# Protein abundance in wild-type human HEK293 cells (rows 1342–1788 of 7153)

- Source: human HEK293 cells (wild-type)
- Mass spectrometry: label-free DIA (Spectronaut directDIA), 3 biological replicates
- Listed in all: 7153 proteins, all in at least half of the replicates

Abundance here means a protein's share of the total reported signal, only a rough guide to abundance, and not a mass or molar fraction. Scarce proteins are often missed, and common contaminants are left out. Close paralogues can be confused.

| symbol | protein id | amount (ppm) |
| --- | --- | --- |
| DDX50 | Q9BQ39 | 110 |
| TRMT112 | Q9UI30 | 110 |
| MAP2K1 | Q02750 | 110 |
| DYNC1LI2 | O43237 | 110 |
| NCBP1 | Q09161 | 110 |
| RFC2 | P35250 | 110 |
| FIP1L1 | Q6UN15 | 110 |
| GHITM | Q9H3K2 | 110 |
| ARL3 | P36405 | 110 |
| ATP6V0D1 | P61421 | 110 |
| BRI3BP | Q8WY22 | 110 |
| RRP15 | Q9Y3B9 | 110 |
| CHLSN | Q9BRJ6 | 110 |
| UBE2V2 | Q15819 | 110 |
| BZW2 | Q9Y6E2 | 110 |
| NUP133 | Q8WUM0 | 110 |
| NDUFAB1 | O14561 | 110 |
| NDUFS4 | O43181 | 110 |
| STAMBP | O95630 | 110 |
| COLGALT1 | Q8NBJ5 | 110 |
| SACM1L | Q9NTJ5 | 110 |
| TRIP13 | Q15645 | 110 |
| CSTF3 | Q12996 | 110 |
| NGDN | Q8NEJ9 | 110 |
| CCDC47 | Q96A33 | 110 |
| TPT1 | P13693 | 100 |
| ARPC5L | Q9BPX5 | 100 |
| ACAT2 | Q9BWD1 | 100 |
| IVD | P26440 | 100 |
| ALCAM | Q13740 | 100 |
| SH3GL1 | Q99961 | 100 |
| UROD | P06132 | 100 |
| PRPF4 | O43172 | 100 |
| SFXN3 | Q9BWM7 | 100 |
| MYCBP | Q99417 | 100 |
| NDUFB4 | O95168 | 100 |
| NDUFS8 | O00217 | 100 |
| RP2 | O75695 | 100 |
| JPT1 | Q9UK76 | 100 |
| ZNF593 | O00488 | 100 |
| AASDHPPT | Q9NRN7 | 100 |
| PTGFRN | Q9P2B2 | 100 |
| XPNPEP1 | Q9NQW7 | 100 |
| RANBP3 | Q9H6Z4 | 100 |
| SUCLA2 | Q9P2R7 | 100 |
| ATP5PB | P24539 | 100 |
| PITPNB | P48739 | 100 |
| STT3B | Q8TCJ2 | 100 |
| CRKL | P46109 | 100 |
| MRPL11 | Q9Y3B7 | 100 |
| EML4 | Q9HC35 | 100 |
| RBM34 | P42696 | 100 |
| IDH3B | O43837 | 100 |
| CAPN2 | P17655 | 100 |
| CLPX | O76031 | 100 |
| SUPV3L1 | Q8IYB8 | 100 |
| MRPL39 | Q9NYK5 | 100 |
| OGA | O60502 | 100 |
| COPS4 | Q9BT78 | 100 |
| SLC25A10 | Q9UBX3 | 100 |
| HDDC2 | Q7Z4H3 | 100 |
| UQCRQ | O14949 | 100 |
| PFDN5 | Q99471 | 100 |
| POLR1A | O95602 | 100 |
| CTSB | P07858 | 100 |
| SEC61A2 | Q9H9S3 | 100 |
| LIG3 | P49916 | 100 |
| FDFT1 | P37268 | 100 |
| AP1G1 | O43747 | 100 |
| NDUFC2 | O95298 | 100 |
| PRXL2A | Q9BRX8 | 100 |
| CUL4B | Q13620 | 100 |
| EIF4E | P06730 | 100 |
| COPS8 | Q99627 | 100 |
| CADM1 | Q9BY67 | 100 |
| NUP214 | P35658 | 100 |
| NIFK | Q9BYG3 | 100 |
| STK26 | Q9P289 | 100 |
| TXNL1 | O43396 | 100 |
| ACTL6A | O96019 | 100 |
| IGF2BP2 | Q9Y6M1 | 100 |
| KARS1 | Q15046 | 100 |
| DNMT1 | P26358 | 100 |
| SNRPB2 | P08579 | 100 |
| AP2A1 | O95782 | 99 |
| DPP3 | Q9NY33 | 99 |
| PLOD2 | O00469 | 99 |
| APEH | P13798 | 99 |
| GNAI3 | P08754 | 99 |
| PPIL1 | Q9Y3C6 | 99 |
| SELENOI | Q9C0D9 | 99 |
| GYG1 | P46976 | 99 |
| MCCC2 | Q9HCC0 | 99 |
| WDR12 | Q9GZL7 | 99 |
| RPL7L1 | Q6DKI1 | 98 |
| RBM22 | Q9NW64 | 98 |
| EXOSC3 | Q9NQT5 | 98 |
| NCLN | Q969V3 | 98 |
| ARPP19 | P56211 | 98 |
| COMT | P21964 | 98 |
| USO1 | O60763 | 98 |
| GLRX5 | Q86SX6 | 98 |
| NOP16 | Q9Y3C1 | 98 |
| MPDU1 | O75352 | 98 |
| LTV1 | Q96GA3 | 98 |
| MRPL23 | Q16540 | 98 |
| PAFAH1B2 | P68402 | 97 |
| MRPL38 | Q96DV4 | 97 |
| SLTM | Q9NWH9 | 97 |
| NOL11 | Q9H8H0 | 97 |
| SPCS2 | Q15005 | 97 |
| MYEF2 | Q9P2K5 | 97 |
| MANF | P55145 | 97 |
| PSMD3 | O43242 | 97 |
| SAP18 | O00422 | 97 |
| RNPEP | Q9H4A4 | 97 |
| CLPTM1L | Q96KA5 | 97 |
| COPE | O14579 | 97 |
| PFDN1 | O60925 | 97 |
| NUCB2 | P80303 | 97 |
| PRPF31 | Q8WWY3 | 97 |
| MAP1B | P46821 | 96 |
| NAPG | Q99747 | 96 |
| ME1 | P48163 | 96 |
| VPS29 | Q9UBQ0 | 96 |
| PTPN11 | Q06124 | 96 |
| CD276 | Q5ZPR3 | 96 |
| SMARCB1 | Q12824 | 96 |
| COQ8A | Q8NI60 | 96 |
| DR1 | Q01658 | 96 |
| RABL6 | Q3YEC7 | 96 |
| AKAP12 | Q02952 | 96 |
| ACOT13 | Q9NPJ3 | 96 |
| SMCHD1 | A6NHR9 | 96 |
| SUCLG1 | P53597 | 96 |
| DNAJB11 | Q9UBS4 | 96 |
| SCFD1 | Q8WVM8 | 95 |
| SMC2 | O95347 | 95 |
| PBRM1 | Q86U86 | 95 |
| SCAF4 | O95104 | 95 |
| NPTN | Q9Y639 | 95 |
| HSPA14 | Q0VDF9 | 95 |
| ATAD1 | Q8NBU5 | 94 |
| NUP54 | Q7Z3B4 | 94 |
| CBFB | Q13951 | 94 |
| NUP160 | Q12769 | 94 |
| RBM15 | Q96T37 | 94 |
| SCARB2 | Q14108 | 94 |
| AP1M1 | Q9BXS5 | 94 |
| RRM1 | P23921 | 94 |
| ACADVL | P49748 | 94 |
| SLC7A1 | P30825 | 94 |
| MRPL44 | Q9H9J2 | 94 |
| TUBB6 | Q9BUF5 | 94 |
| LYPLA1 | O75608 | 93 |
| CCDC43 | Q96MW1 | 93 |
| ERP44 | Q9BS26 | 93 |
| PRPF3 | O43395 | 93 |
| ACOT9 | Q9Y305 | 93 |
| PWP1 | Q13610 | 93 |
| MTERF4 | Q7Z6M4 | 93 |
| USP7 | Q93009 | 93 |
| PCMT1 | P22061 | 93 |
| RFC4 | P35249 | 93 |
| RAD21 | O60216 | 93 |
| PFKL | P17858 | 93 |
| NUDT19 | A8MXV4 | 93 |
| DCTN3 | O75935 | 93 |
| MSI2 | Q96DH6 | 93 |
| GNL2 | Q13823 | 93 |
| SMARCA4 | P51532 | 93 |
| ITPA | Q9BY32 | 93 |
| YME1L1 | Q96TA2 | 92 |
| GPD2 | P43304 | 92 |
| DNAJC8 | O75937 | 92 |
| SYNGR2 | O43760 | 92 |
| UBAP2L | Q14157 | 92 |
| GPX1 | P07203 | 92 |
| SUCLG2 | Q96I99 | 92 |
| GNS | P15586 | 92 |
| ATP6V1B2 | P21281 | 92 |
| POLR1G | O15446 | 92 |
| PODXL | O00592 | 92 |
| PHF5A | Q7RTV0 | 92 |
| CAPZA2 | P47755 | 92 |
| PRP4K | Q13523 | 92 |
| ACTN1 | P12814 | 92 |
| CUX1 | P39880 | 92 |
| NIPSNAP1 | Q9BPW8 | 92 |
| ASAH1 | Q13510 | 92 |
| PCNP | Q8WW12 | 91 |
| CSK | P41240 | 91 |
| TMOD3 | Q9NYL9 | 91 |
| SEC23B | Q15437 | 91 |
| LSM4 | Q9Y4Z0 | 91 |
| TRIM25 | Q14258 | 91 |
| MRPS18A | Q9NVS2 | 91 |
| MRPL58 | Q14197 | 91 |
| RAP2C | Q9Y3L5 | 91 |
| EMC7 | Q9NPA0 | 91 |
| CRTAP | O75718 | 91 |
| TRAPPC3 | O43617 | 91 |
| UBE2S | Q16763 | 91 |
| EXOSC8 | Q96B26 | 91 |
| POR | P16435 | 91 |
| MRPS2 | Q9Y399 | 90 |
| BZW1 | Q7L1Q6 | 90 |
| PDHX | O00330 | 90 |
| PRRC2A | P48634 | 90 |
| DCXR | Q7Z4W1 | 90 |
| PTK7 | Q13308 | 90 |
| CAT | P04040 | 90 |
| MYO1D | O94832 | 90 |
| TMED4 | Q7Z7H5 | 90 |
| TES | Q9UGI8 | 90 |
| RBFOX2 | O43251 | 90 |
| EEA1 | Q15075 | 90 |
| TUBG1 | P23258 | 89 |
| FAF2 | Q96CS3 | 89 |
| CTNND1 | O60716 | 89 |
| CDK11B | P21127 | 89 |
| YLPM1 | P49750 | 89 |
| CHMP6 | Q96FZ7 | 89 |
| PGM1 | P36871 | 89 |
| YTHDF2 | Q9Y5A9 | 89 |
| NDUFV2 | P19404 | 89 |
| MTA1 | Q13330 | 89 |
| ARPC5 | O15511 | 89 |
| NOP10 | Q9NPE3 | 89 |
| GABARAPL1 | Q9H0R8 | 89 |
| CDK2 | P24941 | 89 |
| MRPS26 | Q9BYN8 | 89 |
| NUCKS1 | Q9H1E3 | 89 |
| POLE3 | Q9NRF9 | 89 |
| MRPL53 | Q96EL3 | 89 |
| BAX | Q07812 | 88 |
| DCAF13 | Q9NV06 | 88 |
| ATP6AP2 | O75787 | 88 |
| SCO2 | O43819 | 88 |
| LUZP1 | Q86V48 | 88 |
| ZNF638 | Q14966 | 88 |
| SIGMAR1 | Q99720 | 88 |
| CDV3 | Q9UKY7 | 88 |
| MCTS1 | Q9ULC4 | 88 |
| ARHGEF1 | Q92888 | 88 |
| AP3B1 | O00203 | 87 |
| PYCR1 | P32322 | 87 |
| FAM50A | Q14320 | 87 |
| CPNE3 | O75131 | 87 |
| SENP3 | Q9H4L4 | 87 |
| MYO1B | O43795 | 87 |
| RNMT | O43148 | 87 |
| MMAB | Q96EY8 | 87 |
| COPS2 | P61201 | 87 |
| GPS1 | Q13098 | 87 |
| AKAP1 | Q92667 | 87 |
| SEPTIN11 | Q9NVA2 | 87 |
| NOP58 | Q9Y2X3 | 87 |
| FXR1 | P51114 | 87 |
| MAVS | Q7Z434 | 87 |
| RBM12 | Q9NTZ6 | 86 |
| LSR | Q86X29 | 86 |
| NDUFB9 | Q9Y6M9 | 86 |
| PAF1 | Q8N7H5 | 86 |
| UBL4A | P11441 | 86 |
| AP2M1 | Q96CW1 | 86 |
| NECTIN2 | Q92692 | 86 |
| THOC3 | Q96J01 | 86 |
| ZYX | Q15942 | 86 |
| HERC2 | O95714 | 86 |
| GGH | Q92820 | 86 |
| CMPK1 | P30085 | 86 |
| ERAL1 | O75616 | 86 |
| EIF3M | Q7L2H7 | 86 |
| UBQLN4 | Q9NRR5 | 85 |
| POLR1B | Q9H9Y6 | 85 |
| SORD | Q00796 | 85 |
| CLUH | O75153 | 85 |
| CAMK2D | Q13557 | 85 |
| ATP6V1E1 | P36543 | 85 |
| GLYR1 | Q49A26 | 85 |
| UTP15 | Q8TED0 | 85 |
| STK25 | O00506 | 85 |
| OGT | O15294 | 85 |
| CYB5A | P00167 | 85 |
| PPAN | Q9NQ55 | 84 |
| LYAR | Q9NX58 | 84 |
| MRPL1 | Q9BYD6 | 84 |
| COL6A1 | P12109 | 84 |
| BCAS2 | O75934 | 84 |
| AQR | O60306 | 84 |
| NUCB1 | Q02818 | 84 |
| DPYSL2 | Q16555 | 84 |
| CERS2 | Q96G23 | 84 |
| FSCN1 | Q16658 | 84 |
| NAA15 | Q9BXJ9 | 84 |
| ANP32E | Q9BTT0 | 84 |
| GAPVD1 | Q14C86 | 84 |
| MRPS11 | P82912 | 83 |
| RACGAP1 | Q9H0H5 | 83 |
| IDH3G | P51553 | 83 |
| SNRPB | P14678 | 83 |
| IPO9 | Q96P70 | 83 |
| EPS15L1 | Q9UBC2 | 83 |
| XPO1 | O14980 | 83 |
| KPNA6 | O60684 | 83 |
| NDUFA7 | O95182 | 83 |
| PPP5C | P53041 | 83 |
| CDC73 | Q6P1J9 | 83 |
| IWS1 | Q96ST2 | 83 |
| FKBP11 | Q9NYL4 | 83 |
| POLR2B | P30876 | 83 |
| PEX14 | O75381 | 83 |
| ATP5PD | O75947 | 83 |
| RAB14 | P61106 | 83 |
| NCAPD2 | Q15021 | 83 |
| TXNRD1 | Q16881 | 82 |
| TCF20 | Q9UGU0 | 82 |
| PKP2 | Q99959 | 82 |
| COA4 | Q9NYJ1 | 82 |
| DUSP3 | P51452 | 82 |
| MTA2 | O94776 | 82 |
| SLX4 | Q8IY92 | 82 |
| TBRG4 | Q969Z0 | 82 |
| CPSF2 | Q9P2I0 | 82 |
| SRRM1 | Q8IYB3 | 82 |
| MYO6 | Q9UM54 | 82 |
| NPC2 | P61916 | 82 |
| TLE3 | Q04726 | 82 |
| UNC45A | Q9H3U1 | 82 |
| PYGL | P06737 | 82 |
| CNOT1 | A5YKK6 | 82 |
| SLC7A5 | Q01650 | 82 |
| LSM5 | Q9Y4Y9 | 82 |
| ALDH4A1 | P30038 | 81 |
| OCIAD1 | Q9NX40 | 81 |
| GALNT2 | Q10471 | 81 |
| BAZ1A | Q9NRL2 | 81 |
| SCARB1 | Q8WTV0 | 81 |
| RAB21 | Q9UL25 | 81 |
| NOL10 | Q9BSC4 | 81 |
| COPB1 | P53618 | 81 |
| H2AC4/H2AC25 | P04908 | 81 |
| HAUS2 | Q9NVX0 | 81 |
| HSPBP1 | Q9NZL4 | 81 |
| RAB6A | P20340 | 81 |
| MRPS6 | P82932 | 81 |
| WNK1 | Q9H4A3 | 81 |
| ACTBL2 | Q562R1 | 81 |
| EDIL3 | O43854 | 81 |
| GGCT | O75223 | 81 |
| GATAD2B | Q8WXI9 | 81 |
| CYRIB | Q9NUQ9 | 81 |
| NPLOC4 | Q8TAT6 | 81 |
| CTSC | P53634 | 81 |
| CHTOP | Q9Y3Y2 | 80 |
| KIF2A | O00139 | 80 |
| DERL1 | Q9BUN8 | 80 |
| MRPL14 | Q6P1L8 | 80 |
| MRPS25 | P82663 | 80 |
| PACSIN2 | Q9UNF0 | 80 |
| ESF1 | Q9H501 | 80 |
| NDUFB2 | O95178 | 80 |
| RNASET2 | O00584 | 80 |
| RPL30 | P62888 | 80 |
| SNX9 | Q9Y5X1 | 80 |
| UHRF1 | Q96T88 | 80 |
| WDR33 | Q9C0J8 | 80 |
| SEC24C | P53992 | 80 |
| MRPS10 | P82664 | 80 |
| EXOSC6 | Q5RKV6 | 80 |
| RIOX1 | Q9H6W3 | 80 |
| CORO7 | P57737 | 80 |
| NDUFA13 | Q9P0J0 | 80 |
| DNAJC9 | Q8WXX5 | 79 |
| BMS1 | Q14692 | 79 |
| DNPH1 | O43598 | 79 |
| MRPL13 | Q9BYD1 | 79 |
| NUP58 | Q9BVL2 | 79 |
| DDX39A | O00148 | 79 |
| SYNJ2BP | P57105 | 79 |
| EXOSC9 | Q06265 | 79 |
| LEMD3 | Q9Y2U8 | 79 |
| RNF2 | Q99496 | 79 |
| TPP2 | P29144 | 79 |
| CCAR1 | Q8IX12 | 79 |
| MRPL15 | Q9P015 | 79 |
| P4HA1 | P13674 | 79 |
| DDX41 | Q9UJV9 | 79 |
| PDE12 | Q6L8Q7 | 79 |
| SYAP1 | Q96A49 | 79 |
| RALB | P11234 | 78 |
| ADISSP | Q9GZN8 | 78 |
| KCTD12 | Q96CX2 | 78 |
| VMA21 | Q3ZAQ7 | 78 |
| PLBD2 | Q8NHP8 | 78 |
| PDS5A | Q29RF7 | 78 |
| SEC61A1 | P61619 | 78 |
| RHOT1 | Q8IXI2 | 78 |
| SART3 | Q15020 | 78 |
| NUBP1 | P53384 | 78 |
| BCAT2 | O15382 | 78 |
| MRM3 | Q9HC36 | 78 |
| GEMIN4 | P57678 | 77 |
| NCAM1 | P13591 | 77 |
| PPID | Q08752 | 77 |
| SIN3A | Q96ST3 | 77 |
| OSBP | P22059 | 77 |
| RECQL | P46063 | 77 |
| HTRA2 | O43464 | 77 |
| UTP20 | O75691 | 77 |
| KRI1 | Q8N9T8 | 77 |
| UGGT1 | Q9NYU2 | 77 |
| SART1 | O43290 | 77 |
| LUC7L | Q9NQ29 | 77 |
| TCEA1 | P23193 | 77 |
| MRPS18B | Q9Y676 | 77 |
| AP3S1 | Q92572 | 77 |
| MIEN1 | Q9BRT3 | 77 |
| VPS25 | Q9BRG1 | 77 |
| NVL | O15381 | 77 |
| BCCIP | Q9P287 | 77 |
| PLOD3 | O60568 | 77 |
| DIAPH1 | O60610 | 77 |
| RPS19BP1 | Q86WX3 | 77 |
| SPTLC1 | O15269 | 77 |
| NLE1 | Q9NVX2 | 76 |
| COA7 | Q96BR5 | 76 |
| IGF2R | P11717 | 76 |
| KIF22 | Q14807 | 76 |
| SF3A2 | Q15428 | 76 |
| OCLN | Q16625 | 76 |
| KIFBP | Q96EK5 | 76 |
| RBX1 | P62877 | 76 |
| ASCC3 | Q8N3C0 | 76 |
| C19orf53 | Q9UNZ5 | 76 |
| ERMP1 | Q7Z2K6 | 76 |
| SAP30BP | Q9UHR5 | 76 |
| ELOC | Q15369 | 76 |
| SCML2 | Q9UQR0 | 76 |
| HEBP2 | Q9Y5Z4 | 76 |
| CYFIP1 | Q7L576 | 76 |
| CALD1 | Q05682 | 76 |
| TSFM | P43897 | 76 |
| CUL3 | Q13618 | 76 |
| CGN | Q9P2M7 | 76 |
| S100A11 | P31949 | 76 |